== Felis catus Aspartate--tRNA ligase, cytoplasmic (DARS1) ==

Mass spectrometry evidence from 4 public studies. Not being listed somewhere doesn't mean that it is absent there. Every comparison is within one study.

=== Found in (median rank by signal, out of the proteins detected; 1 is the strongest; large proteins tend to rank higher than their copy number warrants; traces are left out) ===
- renal cortex | #450 of 2600 (1 study)
- brain | #320 of 1300 (1 study)
- renal medulla | #480 of 2400 (1 study)
- oocytes | #630 of 3200 (1 study)
- skeletal muscle | #640 of 2100 (1 study)
- connective tissue | #1000 of 1800 (1 study)